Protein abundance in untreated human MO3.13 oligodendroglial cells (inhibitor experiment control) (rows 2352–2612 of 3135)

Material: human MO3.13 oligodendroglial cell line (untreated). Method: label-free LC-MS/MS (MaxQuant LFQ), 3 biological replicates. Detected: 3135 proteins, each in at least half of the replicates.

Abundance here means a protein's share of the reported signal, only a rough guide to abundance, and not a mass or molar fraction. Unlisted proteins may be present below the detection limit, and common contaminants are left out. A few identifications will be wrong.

E3 ubiquitin-protein ligase NEDD4 (NEDD4): 23 ppm; Vitamin K epoxide reductase complex subunit 1 (VKORC1): 23 ppm; Lipase maturation factor 2 (LMF2): 23 ppm; NADPH:adrenodoxin oxidoreductase, mitochondrial (FDXR): 23 ppm; Transducin beta-like protein 2 (TBL2): 23 ppm; Y-box-binding protein 1 (YBX1/YBX2): 23 ppm; Exostosin-2 (EXT2): 23 ppm; N-alpha-acetyltransferase 40 (NAA40): 23 ppm; Origin recognition complex subunit 5 (ORC5): 23 ppm; Triacylglycerol hydrolase DDHD2 (DDHD2): 23 ppm; Importin-11 (IPO11): 23 ppm; Sorting nexin-27 (SNX27): 23 ppm; Programmed cell death protein 2 (PDCD2): 23 ppm; Zinc finger CCCH domain-containing protein 14 (ZC3H14): 23 ppm; Integrin alpha-5 (ITGA5): 23 ppm; Aspartyl/asparaginyl beta-hydroxylase (ASPH): 23 ppm; Metastasis-associated protein MTA3 (MTA3): 23 ppm; L-2-hydroxyglutarate dehydrogenase, mitochondrial (L2HGDH): 23 ppm; RNA 3'-terminal phosphate cyclase-like protein (RCL1): 23 ppm; RNA-binding protein 45 (RBM45): 23 ppm; Constitutive coactivator of PPAR-gamma-like protein 1 (FAM120A): 23 ppm; Probable cytosolic iron-sulfur protein assembly protein CIAO1 (CIAO1): 23 ppm; V-type proton ATPase subunit d 1 (ATP6V0D1): 23 ppm; Cytochrome b-c1 complex subunit 8 (UQCRQ): 23 ppm; 5'-deoxynucleotidase HDDC2 (HDDC2): 23 ppm; Bargin (BARGIN/SH3BP1): 23 ppm; Vacuolar protein-sorting-associated protein 36 (VPS36): 23 ppm; Neutral cholesterol ester hydrolase 1 (NCEH1): 23 ppm; Dimethyladenosine transferase (DIMT1): 23 ppm.
Serine/threonine-protein kinase DCLK1 (DCLK1): 23 ppm; tRNA (guanine(26)-N(2))-dimethyltransferase (TRMT1): 23 ppm; Aspartyl aminopeptidase (DNPEP): 22 ppm; Beta-adrenergic receptor kinase 1 (GRK2/GRK3): 22 ppm; Protein zwilch homolog (ZWILCH): 22 ppm; FAD-dependent oxidoreductase domain-containing protein 1 (FOXRED1): 22 ppm; Nucleolar pre-ribosomal-associated protein 1 (URB1): 22 ppm; Adipose-secreted signaling protein (ADISSP): 22 ppm; Intraflagellar transport protein 25 homolog (IFT25): 22 ppm; Fibronectin type III domain-containing protein 3B (FNDC3B): 22 ppm; Poly(A)-specific ribonuclease PARN (PARN): 22 ppm; Olfactomedin-like protein 3 (OLFML3): 22 ppm; Programmed cell death protein 10 (PDCD10): 22 ppm; Peroxisomal acyl-coenzyme A oxidase 1 (ACOX1): 22 ppm; GPN-loop GTPase 1 (GPN1): 22 ppm; Porphobilinogen deaminase (HMBS): 22 ppm; Integrator complex subunit 3 (INTS3): 22 ppm; Rho guanine nucleotide exchange factor 6 (ARHGEF6): 22 ppm; Copper chaperone for superoxide dismutase (CCS): 22 ppm; Stromal membrane-associated protein 2 (SMAP2): 22 ppm; Serpin B8 (SERPINB8): 22 ppm; SWI/SNF-related matrix-associated actin-dependent regulator of chromatin subfamily E member 1 (SMARCE1): 22 ppm; Estradiol 17-beta-dehydrogenase 11 (HSD17B11): 22 ppm; DNA mismatch repair protein Mlh1 (MLH1): 22 ppm; ERI1 exoribonuclease 3 (ERI3): 22 ppm; PALM2-AKAP2 fusion protein (PALM2AKAP2): 22 ppm; THUMP domain-containing protein 1 (THUMPD1): 22 ppm; Large ribosomal subunit protein mL66 (MRPS18A): 22 ppm; Liprin-beta-1 (PPFIBP1): 22 ppm.
Cytochrome c oxidase subunit 6C (COX6C): 22 ppm; Asparaginyl-tRNA synthetase (NARS2): 22 ppm; mRNA-decapping enzyme 1A (DCP1A): 22 ppm; Rho-associated protein kinase 2 (ROCK2): 22 ppm; Spliceosome-associated protein CWC27 homolog (CWC27): 22 ppm; NudC domain-containing protein 3 (NUDCD3): 22 ppm; DCC-interacting protein 13-alpha (APPL1): 22 ppm; High affinity cationic amino acid transporter 1 (SLC7A1): 22 ppm; Centromere protein F (CENPF): 22 ppm; Ankyrin repeat domain-containing protein 17 (ANKRD17): 22 ppm; Sulfhydryl oxidase 2 (QSOX2): 22 ppm; Conserved oligomeric Golgi complex subunit 2 (COG2): 22 ppm; Endothelin-converting enzyme 1 (ECE1): 22 ppm; Sigma non-opioid intracellular receptor 1 (SIGMAR1): 22 ppm; Abasic site processing protein HMCES (HMCES): 22 ppm; Pantothenate kinase 3 (PANK3): 21 ppm; Exportin-6 (XPO6): 21 ppm; Endonuclease domain-containing 1 protein (ENDOD1): 21 ppm; C-type mannose receptor 2 (MRC2): 21 ppm; Peroxidasin homolog (PXDN): 21 ppm; 1,4-alpha-glucan-branching enzyme (GBE1): 21 ppm; Protein phosphatase 1 regulatory subunit 14B (PPP1R14B): 21 ppm; General transcription factor IIH subunit 2-like protein (GTF2H2C/GTF2H2): 21 ppm; Collagen alpha-1(XVIII) chain (COL18A1): 21 ppm; Zinc finger protein RFP (TRIM27): 21 ppm; (E3-independent) E2 ubiquitin-conjugating enzyme (UBE2O): 21 ppm; Ran-binding protein 9 (RANBP9): 21 ppm; Septin-8 (SEPTIN8): 21 ppm; Derlin-1 (DERL1): 21 ppm.
Nuclear inhibitor of protein phosphatase 1 (PPP1R8): 21 ppm; Thioredoxin, mitochondrial (TXN2): 21 ppm; Helicase MOV-10 (MOV10): 21 ppm; CCR4-NOT transcription complex subunit 10 (CNOT10): 21 ppm; General transcription factor 3C polypeptide 3 (GTF3C3): 21 ppm; RNA-binding protein PNO1 (PNO1): 21 ppm; Conserved oligomeric Golgi complex subunit 4 (COG4): 21 ppm; Threonylcarbamoyl-AMP synthase (YRDC): 21 ppm; Focal adhesion kinase 1 (PTK2): 21 ppm; Zinc finger CCCH-type with G patch domain-containing protein (ZGPAT): 21 ppm; Spermatid perinuclear RNA-binding protein (STRBP): 21 ppm; Ras-related protein Rap-2b (RAP2B): 21 ppm; Homer protein homolog 3 (HOMER3): 21 ppm; Activating signal cointegrator 1 complex subunit 3 (ASCC3): 21 ppm; Protein PRRC2C (PRRC2C): 21 ppm; Large ribosomal subunit protein mL49 (MRPL49): 21 ppm; Borealin (CDCA8): 21 ppm; Protein phosphatase EYA3 (EYA3): 21 ppm; Kelch-like ECH-associated protein 1 (KEAP1): 21 ppm; Galactosylgalactosylxylosylprotein 3-beta-glucuronosyltransferase 3 (B3GAT3): 21 ppm; tRNA (guanine(27)-N(2))-dimethyltransferase (TRMT1L): 21 ppm; E3 ubiquitin-protein ligase RNF14 (RNF14): 21 ppm; Multiple inositol polyphosphate phosphatase 1 (MINPP1): 21 ppm; Nucleolar complex protein 2 homolog (NOC2L): 21 ppm; Death domain-associated protein 6 (DAXX): 21 ppm; Talin-2 (TLN2): 21 ppm; E3 ubiquitin-protein ligase ZNF598 (ZNF598): 21 ppm; Muscular LMNA-interacting protein (MLIP): 21 ppm; COMM domain-containing protein 3 (COMMD3): 20 ppm.
Osteoclast-stimulating factor 1 (OSTF1): 20 ppm; Proline-, glutamic acid- and leucine-rich protein 1 (PELP1): 20 ppm; Ubiquitin-related modifier 1 (URM1): 20 ppm; tRNA (32-2'-O)-methyltransferase regulator THADA (THADA): 20 ppm; Metaxin-1 (MTX1): 20 ppm; Guanine nucleotide exchange factor MSS4 (RABIF): 20 ppm; Endoribonuclease LACTB2 (LACTB2): 20 ppm; Protein cholesin (CHLSN): 20 ppm; PIH1 domain-containing protein 1 (PIH1D1): 20 ppm; Rab5 GDP/GTP exchange factor (RABGEF1): 20 ppm; Origin recognition complex subunit 3 (ORC3): 20 ppm; Ras-related protein Rab-35 (RAB35): 20 ppm; Mediator of RNA polymerase II transcription subunit 20 (MED20): 20 ppm; Transportin-2 (TNPO2): 20 ppm; G-patch domain and KOW motifs-containing protein (GPKOW): 20 ppm; Inosine triphosphate pyrophosphatase (ITPA): 20 ppm; N-terminal kinase-like protein (SCYL1): 20 ppm; m-AAA protease-interacting protein 1, mitochondrial (MAIP1): 20 ppm; Phosphatidylinositol-3,5-bisphosphate 3-phosphatase MTMR2 (MTMR2): 20 ppm; Homeobox protein SIX4 (SIX4): 20 ppm; Malonyl-CoA-acyl carrier protein transacylase, mitochondrial (MCAT): 20 ppm; UBX domain-containing protein 4 (UBXN4): 20 ppm; DNA repair protein XRCC4 (XRCC4): 19 ppm; Glutamine synthetase (GLUL): 19 ppm; Nectin-2 (NECTIN2): 19 ppm; DNA-directed RNA polymerases I, II, and III subunit RPABC5 (POLR2L): 19 ppm; Activity-dependent neuroprotector homeobox protein (ADNP): 19 ppm; Protein virilizer homolog (VIRMA): 19 ppm; Polyadenylate-binding protein-interacting protein 2 (PAIP2): 19 ppm.
HCLS1-associated protein X-1 (HAX1): 19 ppm; Nucleolar complex protein 4 homolog (NOC4L): 19 ppm; Succinate--CoA ligase [GDP-forming] subunit beta, mitochondrial (SUCLG2): 19 ppm; Pumilio homolog 3 (PUM3): 19 ppm; UDP-glucose 4-epimerase (GALE): 19 ppm; Tripartite motif-containing protein 55 (TRIM55): 19 ppm; Threonylcarbamoyladenosine tRNA methylthiotransferase (CDKAL1): 19 ppm; Collagen alpha-2(IV) chain (COL4A2): 19 ppm; Glutamate--cysteine ligase regulatory subunit (GCLM): 19 ppm; V-type proton ATPase subunit S1 (ATP6AP1): 19 ppm; DNA-directed RNA polymerase I subunit RPA49 (POLR1E): 19 ppm; RAF proto-oncogene serine/threonine-protein kinase (RAF1): 19 ppm; DNA replication complex GINS protein PSF2 (GINS2): 19 ppm; Ubiquitin carboxyl-terminal hydrolase 24 (USP24): 19 ppm; Opioid growth factor receptor-like protein 1 (OGFRL1): 19 ppm; Nondiscriminating glutamyl-tRNA synthetase EARS2, mitochondrial (EARS2): 19 ppm; Upstream-binding protein 1 (UBP1): 19 ppm; Sorting nexin-9 (SNX9): 19 ppm; Phospholipase A-2-activating protein (PLAA): 19 ppm; Beta-1,3-galactosyltransferase 6 (B3GALT6): 19 ppm; Endoplasmic reticulum aminopeptidase 1 (ERAP1): 19 ppm; SWI/SNF-related matrix-associated actin-dependent regulator of chromatin subfamily B member 1 (SMARCB1): 19 ppm; Nucleolar protein 10 (NOL10): 19 ppm; E3 ubiquitin-protein ligase ARIH1 (ARIH1): 19 ppm; Acylphosphatase-1 (ACYP1): 19 ppm; Phostensin (PPP1R18): 19 ppm; Eukaryotic translation initiation factor 5B (EIF5B): 19 ppm; Histone chaperone ASF1B (ASF1B): 19 ppm; E3 ubiquitin-protein ligase TRIM33 (TRIM33): 19 ppm.
Phosphatidylserine synthase 2 (PTDSS2): 19 ppm; Integrin alpha-V (ITGAV): 19 ppm; Integrator complex subunit 1 (INTS1): 19 ppm; Haloacid dehalogenase-like hydrolase domain-containing protein 2 (HDHD2): 19 ppm; Protein-lysine N-trimethyltransferase SMYD5 (SMYD5): 19 ppm; Actin-related protein 10 (ACTR10): 19 ppm; Ubiquilin-4 (UBQLN4): 19 ppm; Elongation factor-like GTPase 1 (EFL1): 18 ppm; Serine/threonine-protein kinase mTOR (MTOR): 18 ppm; Protein kinase C and casein kinase substrate in neurons protein 3 (PACSIN3): 18 ppm; Carboxymethylenebutenolidase homolog (CMBL): 18 ppm; Golgi SNAP receptor complex member 1 (GOSR1): 18 ppm; SHC-transforming protein 1 (SHC1): 18 ppm; Spindlin-1 (SPIN1): 18 ppm; 28S rRNA (cytosine-C(5))-methyltransferase (NSUN5): 18 ppm; Serine/threonine/tyrosine-interacting-like protein 2 (STYXL2): 18 ppm; Signal peptidase complex subunit 1 (SPCS1): 18 ppm; EH domain-binding protein 1-like protein 1 (EHBP1L1): 18 ppm; Rho GTPase-activating protein 35 (ARHGAP35): 18 ppm; Zinc finger MYM-type protein 2 (ZMYM2): 18 ppm; Serine/threonine-protein phosphatase 6 regulatory subunit 3 (PPP6R3): 18 ppm; Pericentriolar material 1 protein (PCM1): 18 ppm; Small ribosomal subunit protein mS27 (MRPS27): 18 ppm; Fanconi anemia group D2 protein (FANCD2): 18 ppm; Protein spinster homolog 1 (SPNS1): 18 ppm; E3 ubiquitin-protein transferase RMND5A (RMND5A): 18 ppm; Zinc finger protein 638 (ZNF638): 18 ppm; Unconventional myosin-VI (MYO6): 18 ppm; NADH dehydrogenase [ubiquinone] 1 beta subcomplex subunit 8, mitochondrial (NDUFB8): 18 ppm.
ARF GTPase-activating protein GIT1 (GIT1): 18 ppm; V-type proton ATPase subunit E 1 (ATP6V1E1): 18 ppm; 3-ketoacyl-CoA thiolase, peroxisomal (ACAA1): 18 ppm; Pyrroline-5-carboxylate reductase 3 (PYCR3): 18 ppm; Striatin-3 (STRN3): 18 ppm; Protein Wnt-5a (WNT5A): 18 ppm; tRNA (guanine(37)-N(1))-methyltransferase (TRMT5): 18 ppm; WASH complex subunit 4 (WASHC4): 18 ppm; M-phase phosphoprotein 6 (MPHOSPH6): 18 ppm; Golgi resident protein GCP60 (ACBD3): 18 ppm; Heme oxygenase 1 (HMOX1): 18 ppm; Protein LSM14 homolog B (LSM14B): 18 ppm; PITH domain-containing protein 1 (PITHD1): 18 ppm; Bifunctional coenzyme A synthase (COASY): 18 ppm; PAX3- and PAX7-binding protein 1 (PAXBP1): 18 ppm; Negative elongation factor A (NELFA): 18 ppm; DISP complex protein LRCH3 (LRCH3): 18 ppm; Tether containing UBX domain for GLUT4 (ASPSCR1): 18 ppm; AP-3 complex subunit delta-1 (AP3D1): 18 ppm; Lysosomal phospholipase A and acyltransferase (PLA2G15): 18 ppm; TBC1 domain family member 5 (TBC1D5): 18 ppm; Double-stranded RNA-binding protein Staufen homolog 2 (STAU2): 17 ppm; U8 snoRNA-decapping enzyme (NUDT16): 17 ppm; Acyl-coenzyme A diphosphatase NUDT19 (NUDT19): 17 ppm; Large ribosomal subunit protein mL53 (MRPL53): 17 ppm; UAP56-interacting factor (FYTTD1): 17 ppm; Dual specificity mitogen-activated protein kinase kinase 3 (MAP2K3): 17 ppm; Cytochrome c oxidase assembly factor 7 (COA7): 17 ppm; Kinetochore protein Nuf2 (NUF2): 17 ppm.
TNF receptor-associated factor 6 (TRAF6): 17 ppm; Nucleobindin-1 (NUCB1): 17 ppm; Ribosome biogenesis protein BOP1 (BOP1): 17 ppm; Epidermal growth factor receptor substrate 15 (EPS15): 17 ppm; SWI/SNF-related matrix-associated actin-dependent regulator of chromatin subfamily A containing DEAD/H box 1 (SMARCAD1): 17 ppm; Syntaxin-binding protein 3 (STXBP3): 17 ppm; Ankyrin repeat and KH domain-containing protein 1 (ANKHD1): 17 ppm; tRNA-dihydrouridine(47) synthase [NAD(P)(+)]-like (DUS3L): 17 ppm; Integrin beta-5 (ITGB5): 17 ppm; Large ribosomal subunit protein mL48 (MRPL48): 17 ppm; Coiled-coil domain-containing protein 50 (CCDC50): 17 ppm; 5-hydroxymethyl-dUMP N-hydrolase (DNPH1): 17 ppm; E3 ubiquitin-protein ligase HECTD3 (HECTD3): 17 ppm; Tumor protein D52 (TPD52): 17 ppm; UPF0598 protein C8orf82 (C8orf82): 17 ppm; Gamma-enolase (ENO2): 17 ppm; Poly(rC)-binding protein 4 (PCBP4): 17 ppm; Outer mitochondrial transmembrane helix translocase (ATAD1): 17 ppm; 5'(3')-deoxyribonucleotidase, cytosolic type (NT5C): 17 ppm; CTP synthase 2 (CTPS2): 17 ppm; E3 ubiquitin-protein ligase listerin (LTN1): 17 ppm; Myosin regulatory light polypeptide 9 (MYL9): 17 ppm; Lysophosphatidylserine lipase ABHD12 (ABHD12): 17 ppm; ATP-dependent Clp protease proteolytic subunit, mitochondrial (CLPP): 17 ppm; Glucoside xylosyltransferase 1 (GXYLT1): 17 ppm; Serine palmitoyltransferase 1 (SPTLC1): 17 ppm; F-box/LRR-repeat protein 12 (FBXL12): 17 ppm; RNA demethylase ALKBH5 (ALKBH5): 17 ppm; Exosome complex component CSL4 (EXOSC1): 17 ppm.